hypothetical protein PF1041 (PF1041) in Pyrococcus furiosus

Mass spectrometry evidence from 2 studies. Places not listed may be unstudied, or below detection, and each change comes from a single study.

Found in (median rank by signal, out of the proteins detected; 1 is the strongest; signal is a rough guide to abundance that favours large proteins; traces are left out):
* cultured cells | no. 340 of 780 (2 studies, 230 to 460)

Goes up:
* severe heat shock (2 h) vs control [Pyrococcus furiosus DSM 3638 cells]: 1.6x (n=2)
* severe heat shock (3 h) vs control [Pyrococcus furiosus DSM 3638 cells]: 1.9x (n=2)